== Mus musculus Tmed8, Protein TMED8 [Q3UHI4] ==

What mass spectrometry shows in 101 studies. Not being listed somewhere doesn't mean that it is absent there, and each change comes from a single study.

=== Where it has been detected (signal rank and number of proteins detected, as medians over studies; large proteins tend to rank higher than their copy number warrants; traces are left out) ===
MIN6 cells	no. 83 of 8300 (1 study)
pancreatic islets	no. 1600 of 5900 (5 studies, 1300 to 2700)
activated B cells	no. 2600 of 7800 (2 studies, 1700 to 3500)
olfactory bulb	no. 2600 of 5200 (2 studies, 2500 to 2600)
corpus callosum	no. 2400 of 4500 (1 study)
podocytes	no. 3100 of 7400 (1 study)
frontal cortex	no. 2800 of 5400 (2 studies)
NIH-3T3 cells	no. 3200 of 6800 (2 studies, 1900 to 4400)
cerebellum	no. 3200 of 6700 (4 studies, 2500 to 4100)
nucleus accumbens	no. 2900 of 5400 (1 study)
hippocampus	no. 3100 of 6000 (13 studies, middle half 2800 to 4000)
striatum	no. 3400 of 7200 (4 studies, 2500 to 5300)
cortex	no. 3300 of 6700 (1 study)
mast cells	no. 3500 of 6600 (1 study)
cultured hippocampal neurons	no. 2900 of 4400 (1 study)
RAW264.7 cells	no. 3500 of 6200 (1 study)
forebrain excitatory neurons	no. 3100 of 4700 (1 study)
prefrontal cortex	no. 3600 of 6400 (1 study)
brain	no. 3700 of 6800 (18 studies, middle half 3300 to 4600)
Neuro-2a cells	no. 3900 of 7200 (2 studies, 3100 to 4700)
midbrain	no. 3300 of 5100 (1 study)
CD8+ T cells	no. 4000 of 7400 (4 studies, 2400 to 4400)
embryonic stem cells	no. 3800 of 6300 (2 studies, 1900 to 5600)
hypothalamus	no. 3800 of 6300 (3 studies, 2000 to 3900)
marginal zone B cells	no. 3400 of 4900 (1 study)
splenic marginal zone B cells	no. 3400 of 4900 (1 study)
γδT17 cells	no. 3800 of 6100 (1 study)
cerebral cortex	no. 4300 of 7700 (2 studies, 3300 to 5200)
subcutaneous adipose tissue	no. 3900 of 6200 (2 studies, 1800 to 5900)
cortical neurons	no. 4600 of 8600 (1 study)
thalamus	no. 4700 of 8800 (1 study)
subcutaneous white adipose tissue	no. 3900 of 5900 (2 studies, 3800 to 4000)
gonadal adipose tissue	no. 4100 of 6400 (1 study)
primary neurons	no. 5000 of 9200 (1 study)
B cells	no. 4300 of 6800 (2 studies, 3700 to 5000)
glomeruli	no. 5200 of 9700 (1 study)
retina	no. 4500 of 7300 (1 study)
B16-F10 cells	no. 4600 of 7400 (1 study)
embryonic fibroblasts	no. 5000 of 8800 (3 studies, 4000 to 5100)
thoracic aorta	no. 4800 of 7900 (1 study)
dorsal root ganglion	no. 5100 of 8800 (2 studies, 4800 to 5400)
forebrain	no. 4700 of 7600 (1 study)
BV-2 cells	no. 4900 of 8100 (1 study)
bone marrow-derived macrophages	no. 4700 of 7200 (2 studies, 4200 to 5200)
spleen	no. 4700 of 7100 (2 studies, 4000 to 5400)
kidney	no. 5100 of 8200 (2 studies, 4000 to 6300)
cultured microglia	no. 4800 of 7000 (1 study)
thymus	no. 5100 of 7900 (2 studies, 4900 to 5400)
spinal cord macrophages	no. 5300 of 8400 (1 study)
lung	no. 5700 of 9400 (2 studies, 5400 to 6100)
IMG microglial cells	no. 5600 of 8100 (1 study)
visceral adipose tissue	no. 6000 of 8700 (1 study)
colon	no. 6400 of 9400 (2 studies, 6100 to 6700)

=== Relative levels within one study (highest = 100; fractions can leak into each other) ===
brain 100, kidney 63, liver 33

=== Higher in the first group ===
primary B cells from mouse lymph nodes, activated in culture | LPS + IL-4 stimulation vs naive | 2.3× (n=3)
primary B cells from mouse lymph nodes | activated vs naive | 1.6× (n=3)
CD19+ B cells sorted from lymph nodes of adult C57BL/6 mice | LPS and IL-4 (24 h) vs naive | 2.2× (n=3)
B cells purified from lymph nodes of adult C57BL/6 mice | anti-CD40 + IL-4 (40 h) vs naive | 3.3× (n=3)
spleen of C57BL/6J mice | 4 weeks vs 1 week of age | 1.8× (n=10)

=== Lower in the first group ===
B cells purified from lymph nodes of adult C57BL/6 mice | anti-IgM (40 h) vs naive | 2.1× (n=3)
B cells purified from lymph nodes of adult C57BL/6 mice | anti-IgM + anti-CD40 (40 h) vs naive | 2.2× (n=3)
membrane fraction of bone marrow cells from INR leukemic mice co-cultured with bone marrow endothelial cells | Compound 27 Elovl1 inhibitor (7 days) vs vehicle | 1.6× (n=3)
CD8+ T cells from wild-type mice | CD3/CD28 stimulation for 48 h vs not stimulated, Foxk1 knockout | 1.6× (n=4)
corpus callosum of mice | lysolecithin lesion at 7 dpi vs no injection | quantified only in 0 dpi control (n=4)
frontal cortex of wild-type mice | 18 months vs 10 weeks of age | 2.6× (n=4)
intestinal epithelial cells isolated from the colon of mice | wild-type Citrobacter rodentium infection vs uninfected | 1.6× (n=2)

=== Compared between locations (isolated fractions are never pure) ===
Mus musculus | kidney vs brain | 1.6× lower (n=2)
Mus musculus | liver vs brain | 3.1× lower (n=2)

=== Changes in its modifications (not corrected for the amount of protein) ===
S14 phosphorylation (Q3UHI4): isolated pancreatic islets of mice | norepinephrine (30 min) vs untreated | 1.5× higher (n=3)